== Rattus norvegicus Cpeb3 Cytoplasmic polyadenylation element binding protein 3 [D4AD99] ==

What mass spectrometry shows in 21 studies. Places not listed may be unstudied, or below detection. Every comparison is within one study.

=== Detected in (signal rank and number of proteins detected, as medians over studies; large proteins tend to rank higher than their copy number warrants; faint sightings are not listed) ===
- heart left ventricle [no. 1000 of 3300 (2 studies, 600 to 1500)]
- visual cortex [no. 930 of 1900 (1 study)]
- hippocampus [no. 3200 of 8500 (2 studies, 2700 to 3700)]
- heart [no. 2700 of 5500 (4 studies, 1000 to 4500)]
- medial amygdala [no. 2500 of 4500 (1 study)]
- cerebellar white matter [no. 2700 of 4900 (1 study)]
- cerebellum molecular layer [no. 2800 of 5100 (1 study)]
- frontal cortex [no. 2800 of 4800 (1 study)]
- trigeminal ganglion [no. 2800 of 4800 (1 study)]
- spinal cord [no. 3400 of 6700 (2 studies, 3100 to 3700)]
- neurointermediate lobe of pituitary [no. 3800 of 7400 (2 studies, 3200 to 4400)]
- submandibular gland [no. 3200 of 4700 (1 study)]
- testis [no. 3600 of 5600 (1 study)]

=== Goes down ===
- MCAO with 7 days reperfusion vs sham — right cerebral cortex of adult rats — 1.9-fold (n=4)
- MCAO with 14 days reperfusion vs sham — right cerebral cortex of adult rats — 2.2-fold (n=4)
- Tbx18 transduction vs GFP transduction — neonatal rat ventricular myocytes in culture — 1.7-fold (n=5)